== A0A8D0WM34 6-phosphogluconate dehydrogenase, decarboxylating, Sus scrofa ==

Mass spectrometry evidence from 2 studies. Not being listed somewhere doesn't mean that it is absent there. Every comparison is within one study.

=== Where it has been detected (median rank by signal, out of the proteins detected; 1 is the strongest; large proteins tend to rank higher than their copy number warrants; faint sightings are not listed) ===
* small intestine submucosa; rank 230 of 1300 (1 study)
* vocal fold; rank 470 of 1600 (1 study)
* heart; rank 870 of 1400 (1 study)